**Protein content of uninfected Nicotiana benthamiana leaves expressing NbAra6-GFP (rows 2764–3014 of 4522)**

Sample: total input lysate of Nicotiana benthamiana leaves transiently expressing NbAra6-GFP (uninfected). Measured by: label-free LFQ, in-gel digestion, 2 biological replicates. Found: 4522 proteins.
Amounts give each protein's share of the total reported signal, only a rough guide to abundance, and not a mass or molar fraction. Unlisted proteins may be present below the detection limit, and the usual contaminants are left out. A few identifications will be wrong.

| Id | Protein | Amount (ppm) |
| --- | --- | --- |
| NbD036081.1 | 5-epi-aristolochene synthase-like (XP_016454399.1) | 10 |
| NbD023886.1 | ferrochelatase-2, chloroplastic-like (XP_016455879.1) | 10 |
| NbD034833.1 | ERBB-3 BINDING PROTEIN 1-like (XP_019229109.1) | 10 |
| NbD017081.1 | uncharacterized protein LOC107813147 (XP_016493851.1) | 10 |
| NbE03057185.1 | NAD(P)H-quinone oxidoreductase subunit U, chloroplastic-like (XP_016457106.1) | 10 |
| NbD026698.1 | uncharacterized protein LOC109217777 (XP_019237590.1) | 10 |
| NbD009399.1 | 3-oxo-Delta(4,5)-steroid 5-beta-reductase-like (XP_016497237.1) | 10 |
| NbD004411.1 | universal stress protein A-like protein isoform X1 (XP_016435454.1) | 10 |
| NbD006209.1 | putative glucose-6-phosphate 1-epimerase (XP_016452913.1) | 10 |
| NbD025983.1 | transmembrane emp24 domain-containing protein p24delta3-like (XP_016501494.1) | 10 |
| NbE44074097.1 | ribosomal protein S13 (mitochondrion) (YP_173403.1) | 10 |
| NbE03057455.1 | protein PEROXIN-4 isoform X1 (XP_019254788.1) | 10 |
| NbD005673.1 | polygalacturonase inhibitor-like (XP_019234293.1) | 10 |
| NbD050190.1 | ATP-dependent Clp protease proteolytic subunit 2, mitochondrial-like (XP_019231041.1) | 10 |
| NbD038594.1 | glutamate dehydrogenase B-like (XP_016454807.1) | 10 |
| NbE03058863.1 | 26S proteasome non-ATPase regulatory subunit 13 homolog B-like (XP_016504989.1) | 10 |
| NbD021804.1 | delta(3,5)-Delta(2,4)-dienoyl-CoA isomerase, mitochondrial isoform X1 (XP_009798586.1) | 10 |
| NbD019339.1 | uncharacterized protein LOC109231153 (XP_019252261.1) | 10 |
| NbD020080.1 | B-cell receptor-associated protein 31-like, partial (XP_009779153.1) | 10 |
| NbD030828.1 | uncharacterized protein LOC109210159 (XP_019229081.1) | 10 |
| NbD051259.1 | bifunctional bis(5-adenosyl)-triphosphatase/adenylylsulfatase FHIT (XP_019250434.1) | 10 |
| NbD045334.1 | Partial, beta-hexosaminidase 1-like (XP_016502020.1) | 10 |
| NbD049959.1 | arogenate dehydratase/prephenate dehydratase 2, chloroplastic (XP_019229718.1) | 10 |
| NbD034420.1 | uncharacterized protein LOC109206144 (XP_019224479.1) | 10 |
| NbD002431.1 | D-3-phosphoglycerate dehydrogenase 2, chloroplastic-like (XP_016445835.1) | 10 |
| NbE05065857.1 | uncharacterized protein LOC107781433 (XP_016457619.1) | 10 |
| NbD008684.1 | transmembrane 9 superfamily member 9-like (XP_016468253.1) | 10 |
| NbE05065614.1 | probable zinc metalloprotease EGY2, chloroplastic isoform X3 (XP_019241366.1) | 10 |
| NbE44069574.1 | proton pump-interactor 1-like (XP_016484228.1) | 10 |
| NbD030128.1 | psbP domain-containing protein 5, chloroplastic-like isoform X1 (XP_016504418.1) | 10 |
| NbD028196.1 | uncharacterized protein LOC109241586 (XP_019263892.1) | 10 |
| NbD041884.1 | signal recognition particle 19 kDa protein-like (XP_016470051.1) | 9.9 |
| NbD027605.1 | uncharacterized protein LOC109220791 (XP_019240805.1) | 9.9 |
| NbD050466.1 | uncharacterized protein LOC107783758 (XP_016460269.1) | 9.9 |
| NbD003658.1 | serine--tRNA ligase (XP_019245453.1) | 9.9 |
| NbD038523.1 | phosphomevalonate kinase-like (XP_009765397.1) | 9.9 |
| NbD033372.1 | translin (XP_019258311.1) | 9.9 |
| NbD020897.1 | uncharacterized protein LOC109208739 isoform X2 (XP_019227437.1) | 9.9 |
| NbD019695.1 | ACT domain-containing protein ACR12-like (XP_016499843.1) | 9.9 |
| NbE05068297.1 | soluble starch synthase 3, chloroplastic/amyloplastic-like (XP_016445626.1) | 9.9 |
| NbD000582.1 | LETM1 and EF-hand domain-containing protein 1, mitochondrial (XP_019261501.1) | 9.9 |
| NbD038317.1 | stromal cell-derived factor 2-like protein (XP_019243883.1) | 9.9 |
| NbE05065669.1 | uncharacterized protein LOC109223657 (XP_019243594.1) | 9.9 |
| NbD007091.1 | 60S ribosomal protein L26-1-like (XP_019223883.1) | 9.9 |
| NbD022800.1 | nucleotide pyrophosphatase/phosphodiesterase-like (XP_009775290.1) | 9.8 |
| NbD031197.1 | polyadenylate-binding protein 1-like (XP_016496782.1) | 9.8 |
| NbE03058868.1 | cysteine-rich receptor-like protein kinase 2 (XP_019237676.1) | 9.8 |
| NbD010898.1 | probable protein phosphatase 2C 10 isoform X1 (XP_019249944.1) | 9.8 |
| NbD011698.1 | methionine aminopeptidase 1D, chloroplastic/mitochondrial (XP_009799857.1) | 9.8 |
| NbE03057448.1 | uncharacterized protein LOC104092813 (XP_009596782.1) | 9.8 |
| NbD010968.1 | ruBisCO large subunit-binding protein subunit beta, chloroplastic-like (XP_016513343.1) | 9.8 |
| NbD011600.1 | xanthoxin dehydrogenase-like (XP_019228195.1) | 9.8 |
| NbD025307.1 | peroxiredoxin-2F, mitochondrial-like (XP_016480998.1) | 9.8 |
| NbD015071.1 | nifU-like protein 2, chloroplastic (XP_019247717.1) | 9.8 |
| NbD016971.1 | uncharacterized protein LOC109225245 isoform X1 (XP_019245394.1) | 9.8 |
| NbD009568.1 | beta-glucosidase 44-like (XP_016492483.1) | 9.8 |
| NbD012249.1 | probable 6-phosphogluconolactonase 4, chloroplastic (XP_016470878.1) | 9.8 |
| NbD051774.1 | Partial, alcohol dehydrogenase class-3-like (XP_016452957.1) | 9.8 |
| NbD031550.1 | uncharacterized protein LOC107814072 (XP_016494888.1) | 9.8 |
| NbD050536.1 | Partial, NADH dehydrogenase subunit K (chloroplast) (YP_398867.2) | 9.7 |
| NbD013858.1 | tryptophan--tRNA ligase, cytoplasmic (XP_019263679.1) | 9.7 |
| NbD032650.1 | ATP-dependent zinc metalloprotease FTSH 12, chloroplastic (XP_019247707.1) | 9.7 |
| NbD052248.1 | actin-7 (XP_019245947.1) | 9.7 |
| NbD028114.1 | heat shock protein 90-5, chloroplastic-like (XP_019256901.1) | 9.7 |
| NbD022093.1 | ribose-phosphate pyrophosphokinase 4-like (XP_016443917.1) | 9.7 |
| NbD042937.1 | ubiquitin-like protein 5 (XP_016510251.1) | 9.6 |
| NbD013009.1 | peroxidase 72-like (XP_016474575.1) | 9.6 |
| NbD014319.1 | translocon-associated protein subunit alpha-like (XP_009758320.1) | 9.6 |
| NbD038742.1 | rac-like GTP-binding protein 5 (XP_019240377.1) | 9.6 |
| NbD007439.1 | ubiquitin receptor RAD23d-like (XP_019254758.1) | 9.6 |
| NbE05065514.1 | uncharacterized protein LOC104088298 isoform X2 (XP_018623650.1) | 9.6 |
| NbD035088.1 | probable alpha,alpha-trehalose-phosphate synthase | 9.6 |
| NbD040090.1 | histidine--tRNA ligase, chloroplastic/mitochondrial (XP_019231361.1) | 9.5 |
| NbE03057362.1 | motile sperm domain-containing protein 2-like (XP_016488906.1) | 9.5 |
| NbD028945.1 | insulin-degrading enzyme-like 1, peroxisomal (XP_019261999.1) | 9.5 |
| NbD018533.1 | mitochondrial import inner membrane translocase subunit Tim9 (XP_019250488.1) | 9.5 |
| NbD048624.1 | uncharacterized protein LOC104236860 (XP_009789182.1) | 9.5 |
| NbD011682.1 | histone H2B.2-like (XP_016498581.1) | 9.5 |
| NbD033096.1 | heat shock cognate 70 kDa protein 2 (XP_016483165.1) | 9.5 |
| NbD001388.1 | serine/threonine-protein phosphatase 2A 65 kDa regulatory subunit A beta isoform-like isoform X1 (XP_009621929.2) | 9.5 |
| NbD020924.1 | vacuolar-sorting receptor 1-like isoform X1 (XP_019257103.1) | 9.5 |
| NbD004043.1 | fumarylacetoacetase (XP_009631223.1) | 9.5 |
| NbD005361.1 | Partial, ATP-dependent (S)-NAD(P)H-hydrate dehydratase (XP_019263797.1) | 9.5 |
| NbD028839.1 | mitochondrial outer membrane protein porin 4 (XP_019264634.1) | 9.5 |
| NbD047837.1 | bifunctional epoxide hydrolase 2-like (XP_009771842.1) | 9.4 |
| NbE05068787.1 | topless-related protein 3-like isoform X1 (XP_019252621.1) | 9.4 |
| NbD029986.1 | cell division cycle protein 48 homolog (XP_009787355.1) | 9.4 |
| NbD036426.1 | ubiquitin-conjugating enzyme E2 7 isoform X1 (XP_016500986.1) | 9.4 |
| NbD035868.1 | 14-3-3 protein 9-like isoform X1 (XP_019234881.1) | 9.4 |
| NbD006120.1 | outer envelope pore protein 21B, chloroplastic-like (XP_016499678.1) | 9.4 |
| NbD043903.1 | mitochondrial import inner membrane translocase subunit TIM23-2-like (XP_016447297.1) | 9.4 |
| NbD022848.1 | Partial, ubiquitin-conjugating enzyme E2 2-like (XP_016498009.1) | 9.4 |
| NbD027297.1 | phosphoenolpyruvate carboxylase-like (XP_016476841.1) | 9.4 |
| NbE03054765.1 | phospholipase D beta 1-like (XP_016432912.1) | 9.4 |
| NbD001324.1 | uncharacterized protein LOC107823766 (XP_016505957.1) | 9.4 |
| NbD001938.1 | diphosphomevalonate decarboxylase MVD2-like (XP_019230823.1) | 9.4 |
| NbE44073125.1 | cell division protein FtsZ homolog 1, chloroplastic-like (XP_009765135.1) | 9.4 |
| NbD018515.1 | prefoldin subunit 6-like (XP_016452587.1) | 9.3 |
| NbE44072991.1 | coatomer subunit alpha-1-like (XP_019258380.1) | 9.3 |
| NbD000177.1 | protein BRICK 1 (XP_019241480.1) | 9.3 |
| NbD041853.1 | uncharacterized protein LOC107777730 (XP_016453347.1) | 9.3 |
| NbD005718.1 | COP9 signalosome complex subunit 8-like (XP_016433074.1) | 9.3 |
| NbE03055040.1 | NADH dehydrogenase [ubiquinone] iron-sulfur protein 6, mitochondrial (XP_019244471.1) | 9.3 |
| NbD036791.1 | uncharacterized protein LOC107812247 (XP_016492791.1) | 9.3 |
| NbD030896.1 | heat shock protein 90-1 (ALD51960.1) | 9.3 |
| NbD018219.1 | protein bem46 isoform X1 (XP_019234130.1) | 9.3 |
| NbD010272.1 | aconitate hydratase, cytoplasmic-like isoform X1 (XP_009787319.1) | 9.3 |
| NbE05065656.1 | anamorsin homolog (XP_009780499.1) | 9.3 |
| NbD046842.1 | calcium ATPase (ADD91580.1) | 9.3 |
| NbD031156.1 | bifunctional purple acid phosphatase 26-like (XP_016496277.1) | 9.3 |
| NbD042177.1 | haloacid dehalogenase-like hydrolase domain-containing protein At2g33255 (XP_019253717.1) | 9.3 |
| NbD049241.1 | serine carboxypeptidase-like 20 (XP_016494042.1) | 9.2 |
| NbD019731.1 | TOM1-like protein 2 (XP_019250700.1) | 9.2 |
| NbD017978.1 | peroxisomal and mitochondrial division factor 2-like (XP_016465480.1) | 9.2 |
| NbE44074050.1 | uncharacterized protein LOC104114927 isoform X3 (XP_009623777.1) | 9.2 |
| NbD010229.1 | branched-chain-amino-acid aminotransferase 2, chloroplastic-like (XP_019239806.1) | 9.2 |
| NbE03055781.1 | glucuronokinase 1-like (XP_009797239.1) | 9.2 |
| NbD025381.1 | maf-like protein DDB_G0281937 isoform X5 (XP_016440653.1) | 9.2 |
| NbD038896.1 | 40S ribosomal protein S3a (XP_019247516.1) | 9.2 |
| NbD050393.1 | ABC transporter F family member 3-like (XP_016488726.1) | 9.2 |
| NbD023623.1 | tubulin beta-2 chain (XP_019231885.1) | 9.2 |
| NbD029628.1 | proteasome subunit beta type-4-like (XP_019236368.1) | 9.2 |
| NbE44074251.1 | pheophytinase, chloroplastic-like (XP_016462402.1) | 9.2 |
| NbD004456.1 | serine/threonine-protein kinase SRK2A (XP_016469069.1) | 9.1 |
| NbE03060172.1 | ATP-dependent Clp protease proteolytic subunit-related protein 2, chloroplastic-like isoform X1 (XP_019245458.1) | 9.1 |
| NbD036409.1 | lysM domain-containing GPI-anchored protein 2 (XP_019252682.1) | 9.1 |
| NbD048727.1 | protein BUD31 homolog 2 (XP_019228210.1) | 9.1 |
| NbD034502.1 | D-xylose-proton symporter-like 3, chloroplastic isoform X1 (XP_016450646.1) | 9.1 |
| NbD015088.1 | thiamine biosynthetic bifunctional enzyme TH1, chloroplastic-like (XP_016499195.1) | 9.1 |
| NbD049751.1 | acid phosphatase 1-like (XP_016493273.1) | 9.1 |
| NbD029999.1 | NADH-cytochrome b5 reductase-like protein (XP_019245723.1) | 9 |
| NbD020531.1 | annexin D4-like (XP_019234852.1) | 9 |
| NbD021840.1 | cystathionine beta-lyase, chloroplastic (XP_019261338.1) | 9 |
| NbD047815.1 | uncharacterized protein LOC109220736 (XP_019240745.1) | 9 |
| NbD011683.1 | pheophorbide a oxygenase, chloroplastic (XP_009606921.1) | 9 |
| NbD050943.1 | protein LOW PSII ACCUMULATION 2, chloroplastic-like (XP_016492480.1) | 9 |
| NbD045264.1 | uncharacterized protein LOC109229657 (XP_019250726.1) | 9 |
| NbD024401.1 | formate--tetrahydrofolate ligase (XP_019227859.1) | 9 |
| NbD038219.1 | probable strigolactone esterase DAD2 (XP_016497697.1) | 9 |
| NbD015337.1 | heat shock 70 kDa protein, mitochondrial (XP_009609345.1) | 9 |
| NbD005993.1 | uncharacterized protein LOC107817148 (XP_016498407.1) | 9 |
| NbE05067384.1 | protein argonaute 1-like isoform X1 (XP_009793486.1) | 8.9 |
| NbD048459.1 | protein C2-DOMAIN ABA-RELATED 7-like (XP_016441334.1) | 8.9 |
| NbE03061453.1 | glycine-rich RNA-binding protein 3, mitochondrial-like (XP_016464044.1) | 8.9 |
| NbE03059042.1 | uncharacterized protein At5g39570-like (XP_016504661.1) | 8.9 |
| NbD006363.1 | NADP-dependent malic enzyme-like isoform X1 (XP_018630704.1) | 8.9 |
| NbD000766.1 | protein SLOW GREEN 1, chloroplastic-like (XP_016446236.1) | 8.9 |
| NbD019343.1 | protein CDI-like (XP_019229756.1) | 8.9 |
| NbD026675.1 | KH domain-containing protein At4g18375-like (XP_019250446.1) | 8.9 |
| NbD013873.1 | osmotin-like protein (XP_019237711.1) | 8.9 |
| NbD041626.1 | trans-cinnamate 4-monooxygenase-like (XP_016493546.1) | 8.9 |
| NbD010294.1 | probable quinone oxidoreductase (XP_016513010.1) | 8.8 |
| NbD002327.1 | protein PLANT CADMIUM RESISTANCE 8-like (XP_019247272.1) | 8.8 |
| NbD049880.1 | peroxisomal and mitochondrial division factor 2-like (XP_009597027.1) | 8.8 |
| NbD015430.2 | glucan endo-1,3-beta-glucosidase-like isoform X1 (XP_018624218.1) | 8.8 |
| NbD004069.1 | non-specific lipid-transfer protein 2-like (XP_009589620.1) | 8.8 |
| NbD048575.1 | prolycopene isomerase, chloroplastic (XP_009797222.1) | 8.8 |
| NbD049744.1 | uncharacterized protein LOC109209257 (XP_019228035.1) | 8.8 |
| NbD035904.1 | uncharacterized protein LOC109239553 (XP_019261677.1) | 8.8 |
| NbD037012.1 | 40S ribosomal protein S9-2-like (XP_016516131.1) | 8.7 |
| NbE05065932.1 | uncharacterized protein LOC107831931 (XP_016515212.1) | 8.7 |
| NbD020659.1 | anthocyanidin 3-O-glucosyltransferase 6-like (XP_009790790.1) | 8.7 |
| NbE03059933.1 | probably inactive leucine-rich repeat receptor-like protein kinase At5g48380 (XP_019237946.1) | 8.7 |
| NbD004182.1 | putative phagocytic receptor 1b (XP_009785097.1) | 8.7 |
| NbD005455.1 | gamma carbonic anhydrase 1, mitochondrial-like isoform X1 (XP_016505479.1) | 8.7 |
| NbD005848.1 | HMG1/2-like protein (XP_019253120.1) | 8.6 |
| NbD046087.1 | uncharacterized protein LOC109231348 (XP_019252528.1) | 8.6 |
| NbD007233.1 | alanine aminotransferase 2, mitochondrial-like (XP_009783410.1) | 8.6 |
| NbD017546.1 | glutathione transferase GST 23-like (XP_016453165.1) | 8.6 |
| NbD023350.1 | uncharacterized protein LOC107786033 (XP_016462956.1) | 8.6 |
| NbD011745.1 | glutamate-1-semialdehyde 2,1-aminomutase, chloroplastic-like (XP_019224273.1) | 8.6 |
| NbD026293.1 | lignin-forming anionic peroxidase (XP_016472236.1) | 8.6 |
| NbD020563.1 | enoyl-[acyl-carrier-protein] reductase | 8.6 |
| NbE03061862.1 | translocase of chloroplast 34-like (XP_016485793.1) | 8.6 |
| NbD044144.1 | PRA1 family protein F2-like (XP_019244059.1) | 8.6 |
| NbD014359.1 | uncharacterized protein At1g32220, chloroplastic-like isoform X1 (XP_016455623.1) | 8.6 |
| NbD028165.1 | 30S ribosomal protein 3, chloroplastic-like (XP_016436838.1) | 8.5 |
| NbD020078.1 | pectin acetylesterase 12-like isoform X1 (XP_016508968.1) | 8.5 |
| NbD038783.1 | uncharacterized protein LOC109233076 (XP_019254377.1) | 8.5 |
| NbE05068488.1 | transmembrane protein 53 (XP_019264753.1) | 8.5 |
| NbD016333.1 | aspartic proteinase-like isoform X1 (XP_016464767.1) | 8.5 |
| NbD026901.1 | HD domain-containing protein 2 homolog (XP_009772324.1) | 8.5 |
| NbD048564.1 | serpin-ZX (XP_009777179.1) | 8.5 |
| NbD044847.1 | uncharacterized protein LOC109211439 (XP_019230515.1) | 8.5 |
| NbD024251.1 | calcium-dependent protein kinase 32-like (XP_009767418.1) | 8.5 |
| NbD022316.1 | Ankyrin repeat domain containing protein (CDN40974.1) | 8.5 |
| NbD010263.1 | polyadenylate-binding protein RBP45 (XP_019231258.1) | 8.5 |
| NbD053022.1 | 4-hydroxy-3-methylbut-2-enyl diphosphate reductase, chloroplastic-like (XP_016433767.1) | 8.5 |
| NbE03054354.1 | SNAP25 homologous protein SNAP33 (XP_009801844.1) | 8.5 |
| NbE44071249.1 | protein fluG (XP_009774004.1) | 8.4 |
| NbD007056.1 | vesicle transport v-SNARE 12-like (XP_019234050.1) | 8.4 |
| NbD022933.1 | uncharacterized protein LOC107777101 isoform X1 (XP_016452573.1) | 8.4 |
| NbD021764.1 | cysteine desulfurase, mitochondrial-like (XP_016483308.1) | 8.4 |
| NbD008760.1 | 5-nucleotidase domain-containing protein 4-like isoform X1 (XP_016488310.1) | 8.4 |
| NbD014456.1 | monofunctional riboflavin biosynthesis protein RIBA 3, chloroplastic-like (XP_016470454.1) | 8.4 |
| NbD036241.1 | peroxisomal nicotinamide adenine dinucleotide carrier-like (XP_019261527.1) | 8.4 |
| NbD029216.1 | 60S ribosomal protein L10-like (XP_016458585.1) | 8.4 |
| NbD053252.1 | enhancer of mRNA-decapping protein 4-like isoform X2 (XP_009780407.1) | 8.4 |
| NbD001341.1 | inner membrane protein PPF-1, chloroplastic-like (XP_016506331.1) | 8.4 |
| NbD048298.1 | cytochrome c (XP_019233401.1) | 8.4 |
| NbD051858.1 | ras-related protein Rab11B (XP_016492866.1) | 8.3 |
| NbD049896.1 | peptidyl-prolyl cis-trans isomerase CYP37, chloroplastic isoform X1 (XP_019257075.1) | 8.3 |
| NbD022789.1 | uncharacterized protein LOC107819523 (XP_016501125.1) | 8.3 |
| NbD024071.1 | ferritin-1, chloroplastic-like (XP_016479918.1) | 8.3 |
| NbD021991.1 | uncharacterized protein At4g28440-like (XP_019224068.1) | 8.3 |
| NbD026433.1 | ubiquitin-conjugating enzyme E2 27 (XP_019247359.1) | 8.3 |
| NbD001382.1 | monothiol glutaredoxin-S15, mitochondrial-like (XP_016457282.1) | 8.3 |
| NbD006892.1 | uncharacterized protein LOC107819997 isoform X1 (XP_016501691.1) | 8.3 |
| NbE03055021.1 | stromal processing peptidase, chloroplastic-like (XP_016500156.1) | 8.3 |
| NbD026610.1 | ABC transporter F family member 4-like (XP_016469911.1) | 8.3 |
| NbE05063542.1 | serine--tRNA ligase, chloroplastic/mitochondrial isoform X1 (XP_019264413.1) | 8.3 |
| NbD011668.1 | 39S ribosomal protein L47, mitochondrial (XP_019243711.1) | 8.3 |
| NbD023747.1 | proline iminopeptidase isoform X1 (XP_019243162.1) | 8.3 |
| NbD030408.1 | long chain acyl-CoA synthetase 8 (XP_019249337.1) | 8.3 |
| NbD007678.1 | elongation factor Tu, mitochondrial (XP_016494694.1) | 8.3 |
| NbD019918.1 | protein RETICULATA-RELATED 3, chloroplastic-like (XP_019233630.1) | 8.3 |
| NbE05066080.1 | GDT1-like protein 2, chloroplastic isoform X1 (XP_009771281.1) | 8.3 |
| NbD032974.1 | mitochondrial import inner membrane translocase subunit Tim9 (XP_019229363.1) | 8.2 |
| NbD019535.1 | Partial, LOW QUALITY PROTEIN: uncharacterized protein LOC109225451 (XP_019245667.1) | 8.2 |
| NbD033476.1 | V-type proton ATPase subunit D-like (XP_019267063.1) | 8.2 |
| NbD031437.1 | 3-deoxy-manno-octulosonate cytidylyltransferase, mitochondrial-like (XP_016498762.1) | 8.2 |
| NbD021363.1 | 3-hydroxyisobutyryl-CoA hydrolase 1-like (XP_019262037.1) | 8.2 |
| NbD023330.1 | ras-related protein RABE1c-like (XP_019249417.1) | 8.2 |
| NbD012133.1 | vesicle-associated protein 4-2-like (XP_016434231.1) | 8.2 |
| NbE03054200.1 | tetratricopeptide repeat protein 38 isoform X1 (XP_019238540.1) | 8.2 |
| NbD046957.1 | uncharacterized protein At5g49945-like (XP_009785199.1) | 8.2 |
| NbD043581.1 | ubiquitin-like modifier-activating enzyme 5 (XP_016495895.1) | 8.2 |
| NbD009812.1 | magnesium-chelatase subunit ChlD, chloroplastic (XP_009629316.1) | 8.2 |
| NbD053016.1 | biogenesis of lysosome-related organelles complex 1 subunit 2 isoform X1 (XP_019230381.1) | 8.2 |
| NbE44071045.1 | calcium-transporting ATPase 10, plasma membrane-type (XP_009757251.1) | 8.2 |
| NbD013404.1 | protein TIC 55, chloroplastic (XP_019261560.1) | 8.1 |
| NbD000606.1 | 6-phosphogluconate dehydrogenase, decarboxylating 3 (XP_019239473.1) | 8.1 |
| NbE03058297.1 | flowering locus K homology domain-like (XP_016462448.1) | 8.1 |
| NbD052377.1 | putative pectinesterase/pectinesterase inhibitor 26 (XP_019267665.1) | 8.1 |
| NbD007942.1 | 50S ribosomal protein L4, chloroplastic (XP_019249727.1) | 8.1 |
| NbD022835.1 | basic 7S globulin-like (XP_019249667.1) | 8.1 |
| NbD031704.1 | MAR-binding filament-like protein 1-1 (XP_009804470.1) | 8.1 |
| NbD012429.1 | uncharacterized protein LOC109236829 (XP_019258607.1) | 8 |
| NbD046886.1 | pathogen-related protein-like isoform X3 (XP_016510947.1) | 8 |
| NbD049638.1 | FAM10 family protein At4g22670-like (XP_009782852.1) | 8 |
| NbD028517.1 | sorting nexin 2B-like (XP_019234102.1) | 8 |
| NbD049531.1 | leucine--tRNA ligase, cytoplasmic-like (XP_019228115.1) | 8 |
| NbD051108.1 | 40S ribosomal protein S4-like (XP_019233973.1) | 8 |
| NbD040218.1 | heme-binding-like protein At3g10130, chloroplastic (XP_016490154.1) | 8 |
| NbD022358.1 | calcyclin-binding protein-like (XP_019267007.1) | 8 |
| NbD018899.1 | peroxidase N1 isoform X1 (XP_009782939.1) | 8 |
| NbE03060123.1 | pyridoxal 5-phosphate synthase-like subunit PDX1.2 (XP_019240125.1) | 8 |
| NbE05064114.1 | uncharacterized protein LOC104221137 (XP_009770430.1) | 8 |
| NbD037543.1 | uncharacterized protein LOC107783329 (XP_016459781.1) | 7.9 |
| NbD044079.1 | protein disulfide isomerase-like 1-4 (XP_019255435.1) | 7.9 |
| NbD047264.1 | nudix hydrolase 20, chloroplastic-like (XP_009792955.1) | 7.9 |